PG 40:8

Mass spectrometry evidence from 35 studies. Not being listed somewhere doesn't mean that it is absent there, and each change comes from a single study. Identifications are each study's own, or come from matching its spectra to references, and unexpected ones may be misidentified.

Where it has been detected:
liver (Mus musculus) [4 studies]
retina (Mus musculus) [3 studies]
sciatic nerve (Mus musculus) [3 studies]
Huh-7 Lok cells (Homo sapiens) [2 studies]
kidney (Mus musculus) [2 studies]
skeletal muscle (Mus musculus) [2 studies]
heart (Mus musculus) [2 studies]
cultured cells (Trypanosoma brucei brucei) [2 studies]
blood plasma (Homo sapiens) [1 study]
urine (Homo sapiens) [1 study]
Huh7 cells (Homo sapiens) [1 study]
GSC 8-11 cells (Homo sapiens) [1 study]
BT-549 cells (Homo sapiens) [1 study]
prostate (Homo sapiens) [1 study]
hepatocytes (Homo sapiens) [1 study]
brain organoids (Homo sapiens) [1 study]
Hep3B cells (Homo sapiens) [1 study]
blood plasma (Mus musculus) [1 study]
dorsal root ganglion (Mus musculus) [1 study]
epididymal adipose tissue (Mus musculus) [1 study]
cerebral cortex (Mus musculus) [1 study]
cecal contents (Mus musculus) [1 study]
cecal contents (Mus musculus with Eggerthella lenta) [1 study]
large intestine contents (Mus musculus) [1 study]
large intestine contents (Mus musculus with Eggerthella lenta) [1 study]
small intestine contents (Mus musculus) [1 study]
small intestine contents (Mus musculus with Eggerthella lenta) [1 study]
Neuro2A cells (Mus musculus) [1 study]
distal colon (Rattus norvegicus) [1 study]
colon (Rattus norvegicus) [1 study]
intestinal neoplasm (Rattus norvegicus) [1 study]
blood serum (Rattus norvegicus) [1 study]

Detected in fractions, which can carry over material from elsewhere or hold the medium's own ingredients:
RAW264.7 cells, mitochondria (Mus musculus) [1 study]
RAW264.7 cells, nucleus (Mus musculus) [1 study]
RAW264.7 cells, plasma membrane (Mus musculus) [1 study]
gastrocnemius muscle, mitochondria (Rattus norvegicus) [1 study]

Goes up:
aged (112 weeks) vs young (8 weeks) [cerebral cortex of male C57BL/6J mice]: 2.2x (n=5)
high-fat diet vs control diet, at 16 weeks [dorsal root ganglia of male C57BL/6 mice]: 1.5x (n=10)
high-fat diet vs control diet, at 24 weeks [dorsal root ganglia of male C57BL/6 mice]: 1.6x (n=10)
CHCHD10 S55L mutant vs wild type, both on control diet [heart of 75-day-old mice]: 1.6x (n=8)
high cholesterol/high fat diet vs normal diet, both Ldlr knockout [thioglycollate-elicited peritoneal macrophages of male mice]: 1.8x (n=9)
Ldlr knockout vs wild type, both on high cholesterol/high fat diet [thioglycollate-elicited peritoneal macrophages of male mice]: 3x (n=9)
mdx/mTR vs wild type [tibialis anterior muscle of mice]: 3.3x (n=6)
10 days after rotator cuff tear vs before tear [left supraspinatus muscle of rats]: 2.9x (n=5)
minimal change disease vs healthy [human urine]: 3.8x (n=10)

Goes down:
MMV689028 (0.5 µM, 5 h) vs DMSO [cultured bloodstream-form Trypanosoma brucei brucei strain 427 cells]: 1.8x (n=4)
MMV689029 (0.5 µM, 5 h) vs DMSO [cultured bloodstream-form Trypanosoma brucei brucei strain 427 cells]: 1.7x (n=4)
diet reversal to 10% fat vs continued high-fat diet, at 24 weeks [dorsal root ganglia of male C57BL/6 mice]: 1.8x (n=10)
intermittent fasting vs ad libitum feeding, in wild-type mice [liver of adult mice]: 2.7x (n=4)
intermittent fasting vs ad libitum feeding, in Tbx3 knockout mice [liver of adult mice]: 2.6x (n=3)
KLA (24 h) vs vehicle [plasma membrane isolated from RAW 264.7 mouse macrophage cells]: quantified only in PM control (n=3)